**XP_003125105.1 (poly(rC)-binding protein 1) in Sus scrofa**

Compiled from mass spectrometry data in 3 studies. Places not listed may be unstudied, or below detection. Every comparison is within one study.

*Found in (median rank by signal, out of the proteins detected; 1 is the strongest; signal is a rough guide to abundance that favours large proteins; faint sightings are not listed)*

muscle satellite cells; rank 130 of 2700 (1 study)
skeletal muscle; rank 210 of 1800 (2 studies, 200 to 220)
skeletal muscle (thigh); rank 230 of 1700 (1 study)
skeletal muscle (upper arm); rank 240 of 1600 (1 study)
triceps brachii muscle; rank 210 of 950 (1 study)
biceps femoris muscle; rank 230 of 910 (1 study)
heart; rank 400 of 1300 (2 studies, 270 to 530)